# Candida albicans Cytochrome b-c1 complex subunit 8, mitochondrial (QCR8)

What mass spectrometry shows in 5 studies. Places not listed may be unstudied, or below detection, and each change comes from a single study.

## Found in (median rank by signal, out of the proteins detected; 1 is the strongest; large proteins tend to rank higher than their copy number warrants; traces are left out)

cultured cells	rank 840 of 3600 (3 studies, 250 to 880)
bone marrow-derived macrophages (Mus musculus with Candida albicans)	rank 2000 of 9300 (1 study)

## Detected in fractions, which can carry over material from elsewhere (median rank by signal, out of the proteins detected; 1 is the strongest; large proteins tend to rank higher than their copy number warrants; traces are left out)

cultured cells, mitochondria	rank 500 of 2000 (1 study)